Title: Mus musculus Reversion-inducing cysteine-rich protein with Kazal motifs (Reck) [Q9Z0J1]

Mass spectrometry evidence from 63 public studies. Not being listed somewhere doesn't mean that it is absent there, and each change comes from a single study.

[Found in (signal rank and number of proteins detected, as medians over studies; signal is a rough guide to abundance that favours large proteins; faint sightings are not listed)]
superior mesenteric artery: #660 of 2400 (1 study)
thoracic aorta: #1600 of 7900 (1 study)
embryo head: #1900 of 7400 (1 study)
circle of Willis: #1500 of 4000 (1 study)
cerebrospinal fluid: #1200 of 1900 (3 studies, 950 to 1300)
cerebral microvessels: #1300 of 2300 (1 study)
glomerulus: #2300 of 6300 (3 studies, 1600 to 3100)
aorta: #2000 of 4400 (3 studies, 1900 to 2300)
blood plasma: #1500 of 2400 (1 study)
blood myeloid cells: #2400 of 6000 (1 study)
lung: #2500 of 6500 (12 studies, middle half 2100 to 2900)
kidney glomerulus: #3100 of 8800 (1 study)
pancreatic epithelial cells: #2600 of 5400 (1 study)
skin fibroblasts: #2900 of 5400 (1 study)
cardiac outflow tract: #3200 of 6200 (1 study)
tendon: #2400 of 3600 (1 study)
tenocytes: #3300 of 6200 (1 study)
sciatic nerve: #3500 of 6700 (4 studies, 2200 to 3700)
pancreas: #4000 of 7900 (1 study)
testis: #4500 of 8900 (2 studies, 2900 to 6000)
subcutaneous adipose tissue: #4500 of 8700 (1 study)
stomach: #4400 of 7700 (3 studies, 3400 to 4900)
podocytes: #4400 of 7400 (1 study)
visceral adipose tissue: #4800 of 8700 (1 study)
embryonic fibroblasts: #4500 of 7500 (4 studies, 1200 to 4800)
kidney: #4300 of 6800 (3 studies, 4100 to 4300)
ovary: #4400 of 6900 (2 studies, 3600 to 5200)
gonadal adipose tissue: #4200 of 6400 (1 study)
cortical astrocytes: #4500 of 6500 (1 study)
glomeruli: #5600 of 9700 (1 study)
colon: #4900 of 7500 (1 study)
brown adipose tissue: #5200 of 7900 (1 study)
somites: #5200 of 7500 (1 study)
dorsal root ganglion: #5400 of 7900 (3 studies, 2600 to 5900)
anterior presomitic mesoderm: #5400 of 7800 (1 study)

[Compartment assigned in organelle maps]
plasma membrane: E14TG2a cells

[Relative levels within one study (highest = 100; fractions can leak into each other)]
lung 100, liver 96, spleen 54, kidney 52, down to subcutaneous white adipose tissue 27
sciatic nerve 100, paw skin 52, dorsal root ganglion 49

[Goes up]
Compound 27 Elovl1 inhibitor (7 days) vs vehicle [membrane fraction of bone marrow cells from INR leukemic mice co-cultured with bone marrow endothelial cells]: 2.4× (n=3)
8 weeks vs 4 weeks of age [brain of C57BL/6J mice]: 2.1× (n=10)
CYLD-deficient vs wild-type, day 3 of reprogramming [mouse embryonic fibroblasts and early iPSC colonies during reprogramming with Yamanaka factors]: 1.8× (n=3)
CYLD-deficient vs wild-type, day 4 of reprogramming [mouse embryonic fibroblasts and early iPSC colonies during reprogramming with Yamanaka factors]: 1.9× (n=3)
CCl4 vs olive oil control [liver of male C57BL/6 mice]: 1.3× (n=3)
zileuton vs vehicle gel, both with imiquimod [back skin of adult mice]: 1.5× (n=6)
PolgA mtDNA mutator vs wild type, both sedentary [striatum of 30-week-old male mice]: 1.4× (n=4)

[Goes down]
4 weeks vs 1 week of age [brain of C57BL/6J mice]: 2× (n=9)
day 3 vs day 0 of reprogramming, CYLD-deficient [mouse embryonic fibroblasts and early iPSC colonies during reprogramming with Yamanaka factors]: 1.8× (n=3)
4 weeks vs 1 week of age [kidney of C57BL/6J mice]: 4× (n=10)
NPLC0393 vs no NPLC0393, both with CCl4 [liver of male C57BL/6 mice]: 1.3× (n=3)
450 mOsm/l medium vs 350 mOsm/l control, both at 37 °C [quiescent primary lung fibroblasts from mice, grown to confluence in culture]: 1.7× (n=2)
siRNA knockdown vs negative control siRNA [cultured NG2-positive pericytes from mouse skin]: 1.7× (n=3)
imiquimod with vehicle gel vs vehicle gel only [back skin of adult mice]: 1.8× (n=6)
smooth muscle-specific LRP1 knockout vs wild type [superior mesenteric artery of 14-week-old mice]: 2.2× (n=4)

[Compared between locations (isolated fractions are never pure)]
brain capillary fraction vs whole brain lysate [Mus musculus]: quantified only in brain capillaries (n=4)
lung vs liver, ZT10 [Mus musculus nuclear extract]: quantified only in Lung ZT10 (n=3)